== CCNG1 – Cyclin-G1, Homo sapiens [P51959] ==

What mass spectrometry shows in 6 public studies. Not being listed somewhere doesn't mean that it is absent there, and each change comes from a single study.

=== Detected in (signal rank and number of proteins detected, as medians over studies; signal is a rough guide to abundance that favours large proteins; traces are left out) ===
• HFFF2 cells	#2900 of 6700 (1 study)

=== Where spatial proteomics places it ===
• nucleus	NCI-H1975 cells

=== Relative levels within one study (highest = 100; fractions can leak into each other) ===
• MOLT-17 cells 100, Kasumi-10 cells 83, SEM cells 83, CCRF-HSB-2 cells 82, down to ALL-PO cells 24

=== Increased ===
• Inflachromene (5 days) vs untreated, in proliferative early-passage human IMR90 lung fibroblasts: quantified only in Inflachromene (n=3)
• DMAG-17 (3 days) vs untreated, in proliferative early-passage human IMR90 lung fibroblasts: 1.5x (n=3)
• 8 uM Bortezomib (4 h) vs untreated, proliferative cells, in human IMR90 lung fibroblasts: 2.6x (n=4)
• 8 uM Bortezomib (4 h) vs untreated, senescent cells, in human IMR90 lung fibroblasts: 2.5x (n=4)
• day 1 vs day 0 of neuronal differentiation, in H9 human embryonic stem cells differentiating into induced neurons by NGN2 induction: 1.9x (n=2)
• day 2 vs day 0 of neuronal differentiation, in H9 human embryonic stem cells differentiating into induced neurons by NGN2 induction: 1.6x (n=2)

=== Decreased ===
• doxycycline-induced SPG7 E409Q vs uninduced (DMSO), in human HEK cells with inducible His-tagged SPG7: 3.3x (n=5)